## Enterococcus faecalis citE, citrate (pro-3S)-lyase subunit beta

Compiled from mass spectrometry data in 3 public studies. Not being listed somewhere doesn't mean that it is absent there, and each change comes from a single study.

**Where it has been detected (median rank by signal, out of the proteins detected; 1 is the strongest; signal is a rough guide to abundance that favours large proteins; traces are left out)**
cultured cells; rank 250 of 1700 (3 studies, 67 to 1000)

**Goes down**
4 h vs 1 h after dilution into fresh BHI [Enterococcus faecalis OG1RF cultures in BHI broth]: 2.1-fold (n=3)
6 h vs 1 h after dilution into fresh BHI [Enterococcus faecalis OG1RF cultures in BHI broth]: 2.1-fold (n=3)